Title: Rattus norvegicus Wwp2 (E3 ubiquitin-protein ligase)

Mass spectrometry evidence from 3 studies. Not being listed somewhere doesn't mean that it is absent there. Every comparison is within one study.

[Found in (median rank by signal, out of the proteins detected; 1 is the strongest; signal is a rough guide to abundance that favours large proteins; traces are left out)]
glomerulus — #3500 of 6200 (1 study)
frontal cortex — #4600 of 6700 (1 study)
spinal cord — #4900 of 7100 (1 study)